PF3D7_1003700, Exonuclease 1 in Plasmodium falciparum

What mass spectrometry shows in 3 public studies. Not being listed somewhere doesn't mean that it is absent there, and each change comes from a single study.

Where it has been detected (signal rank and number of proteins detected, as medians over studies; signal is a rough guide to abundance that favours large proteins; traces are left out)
gametocytes  rank 660 of 4300 (1 study)
cultured cells  rank 830 of 4100 (1 study)
stage V gametocytes  rank 1200 of 2300 (1 study)

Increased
DPL deletion vs wild type, day 6, in Plasmodium falciparum IGP2 gametocytes in cultured human red blood cells: 1.5x (n=4)

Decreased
GD1 knockout vs wild type, day 5, in Plasmodium falciparum gametocytes in cultured human red blood cells: 1.9x (n=5)

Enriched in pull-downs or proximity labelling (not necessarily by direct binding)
SPM3-BirA*-GFP pull-down vs parental control pull-down, in streptavidin pull-downs from Plasmodium falciparum 3D7-iGP stage III gametocytes grown in human erythrocytes: 2.4x (n=3)